**trkA (Trk system potassium uptake protein TrkA), Pseudomonas putida [Q88RR4]**

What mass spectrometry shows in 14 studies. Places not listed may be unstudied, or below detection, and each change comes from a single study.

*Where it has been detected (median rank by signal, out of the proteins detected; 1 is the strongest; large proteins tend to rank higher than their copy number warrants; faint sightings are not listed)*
- cultured cells: #1100 of 2100 (14 studies, middle half 870 to 1200)

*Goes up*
- L-malate added to D-alanine vs D-alanine alone, in engineered Pseudomonas putida KT2440 strain grown in M9 minimal medium: 2.1-fold (n=3)

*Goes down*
- 30 mM NaF vs no NaF in PP_3125 deletion, in Pseudomonas putida KT2440 cells in early exponential growth: 1.7-fold (n=3)

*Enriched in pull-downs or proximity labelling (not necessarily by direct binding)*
- PQQ2 probe vs native PQQ, in Pseudomonas putida KT2440 cells labeled in situ and enriched on streptavidin: 2.2-fold (n=4)